== Mus musculus Fam192a, Protein FAM192A ==

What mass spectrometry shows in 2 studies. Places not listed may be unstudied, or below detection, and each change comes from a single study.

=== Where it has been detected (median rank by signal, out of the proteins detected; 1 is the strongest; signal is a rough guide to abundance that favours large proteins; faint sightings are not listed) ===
Hepa 1-6 cells | rank 1500 of 4500 (1 study)

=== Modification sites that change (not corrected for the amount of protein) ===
S161 phosphorylation (A0A1D5RLU2): pilocarpine-induced status epilepticus vs mock treatment, both 4 h after, diazepam given to both — hippocampus of adult male C57BL/6N mice — 2× lower (n=4)
S161 phosphorylation (A0A1D5RLU2): pilocarpine-induced status epilepticus vs mock treatment, both 24 h after, diazepam given to both — hippocampus of adult male C57BL/6N mice — 1.5× lower (n=4)